**HIC1 (Hypermethylated in cancer 1 protein) in Homo sapiens**

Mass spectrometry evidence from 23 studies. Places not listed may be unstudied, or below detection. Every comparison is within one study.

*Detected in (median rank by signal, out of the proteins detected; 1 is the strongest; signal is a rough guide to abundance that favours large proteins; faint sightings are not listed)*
• urinary bladder [#330 of 1600 (1 study)]
• TIG-3 cells [#3800 of 6700 (1 study)]
• mesangial cells [#4300 of 6800 (1 study)]
• endothelial colony forming cells [#5300 of 8300 (1 study)]
• HMy2.C1R cells [#5300 of 7700 (1 study)]
• colorectal tumor [#6300 of 10000 (1 study)]

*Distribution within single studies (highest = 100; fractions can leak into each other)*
• MHH-CALL-2 cells 100, TALL-104 cells 75, KOPN-8 cells 65, CCRF-HSB-2 cells 54, down to MOLT-4 cells 7

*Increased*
• EBV infection (4 days) vs uninfected [primary B cells isolated from human peripheral blood and cultured]: 4.8x (n=3)
• EBV infection (7 days) vs uninfected [primary B cells isolated from human peripheral blood and cultured]: 5.9x (n=3)
• EBV infection (14 days) vs uninfected [primary B cells isolated from human peripheral blood and cultured]: 6x (n=3)
• EBV infection (28 days) vs uninfected [primary B cells isolated from human peripheral blood and cultured]: 5.7x (n=3)
• MG132 (from 2 h after infection) vs no MG132, in vaccinia virus infection at 12 h [human HFFF-TERT fibroblasts]: 1.5x (n=3)
• narciclasine (24 h) vs DMSO [human HMC3 microglial cells]: 2.7x (n=3)
• day 34 vs day 22 of differentiation [kidney organoids differentiated from human induced pluripotent stem cells]: 4.6x (n=3)
• TGF-β1 vs untreated [human LX-2 hepatic stellate cell line lysates]: 2.4x (n=6)

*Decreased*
• adrenocortical tumour vs normal adrenal tissue [adrenal gland tissue from children]: 1.8x (n=32)
• Inflachromene (5 days) vs untreated [proliferative early-passage human IMR90 lung fibroblasts]: 2x (n=3)
• replicative senescence vs proliferative cells [human IMR90 lung fibroblasts]: quantified only in Proliferative (n=4)
• reconditioning with whole blood vs decellularized [tissue-engineered human veins]: 1.5x (n=15)

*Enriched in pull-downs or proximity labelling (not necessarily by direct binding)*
• PU.1-BirA vs NLS-BirA [BirA fusion streptavidin pull-downs from human CTV-1 cells]: 6x (n=3)
• PU.1 ΔQ-BirA vs NLS-BirA [BirA fusion streptavidin pull-downs from human CTV-1 cells]: 5.1x (n=3)
• anti-HIC1 pull-down vs IgG control pull-down at 24 h [induced regulatory T cells differentiated in culture from human umbilical cord blood CD4+ T cells]: quantified only in HIC1 24 h (n=9)
• IRF9-TurboID vs TurboID-GFP, both with IFN-α2 for 20 min [streptavidin pull-downs of biotinylated proteins from human MRC-5/hTERT lung fibroblasts expressing TurboID fusions]: quantified only in IRF9 20 min (n=3)
• IRF9-TurboID vs TurboID-GFP, both with IFN-α2 for 120 min [streptavidin pull-downs of biotinylated proteins from human MRC-5/hTERT lung fibroblasts expressing TurboID fusions]: quantified only in IRF9 120 min (n=3)

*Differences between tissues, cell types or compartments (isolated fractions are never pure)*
• nuclear vs cytoplasmic fraction, mock-infected [Homo sapiens foreskin fibroblasts]: quantified only in Nucleus mock (n=3)

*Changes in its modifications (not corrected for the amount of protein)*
• S237 phosphorylation (Q14526): 10% serum (10 min) vs untreated [human cardiac myocytes (HCM) in culture]: 14x lower (n=4)
• S237 phosphorylation (Q14526): 10% serum (10 min) vs untreated [human ML-1 cells]: 9.1x lower (n=4)
• S237 phosphorylation (Q14526): differentiated adipocytes (solvent) vs preadipocytes [differentiated human SGBS adipocytes at day 12 vs human SGBS preadipocytes]: 6.3x lower (n=4)
• S248 phosphorylation (Q14526): advanced heart failure vs non-failing control [left ventricle myocardium of adult humans]: 1.8x higher (n=8)
• S248 phosphorylation (Q14526): 2 µM rosiglitazone vs solvent control [differentiated human SGBS adipocytes at day 12]: 4.7x lower (n=4)
• S313 phosphorylation (Q14526): 10% serum (10 min) vs untreated [human cardiac myocytes (HCM) in culture]: 4x lower (n=4)
• S313 phosphorylation (Q14526): 10% serum (10 min) vs untreated [human ML-1 cells]: 120x lower (n=4)
• S313 phosphorylation (Q14526): 2 µM rosiglitazone vs solvent control [differentiated human SGBS adipocytes at day 12]: 6.4x lower (n=4)
• S366 phosphorylation (Q14526): kinase-dead DYRK1A(K188R)-SFB vs wild-type DYRK1A-SFB overexpression [human RPE-1 retinal pigment epithelial cells]: 2x lower (n=4)
• S366 phosphorylation (Q14526): 2 µM rosiglitazone vs solvent control [differentiated human SGBS adipocytes at day 12]: quantified only in solvent (n=4)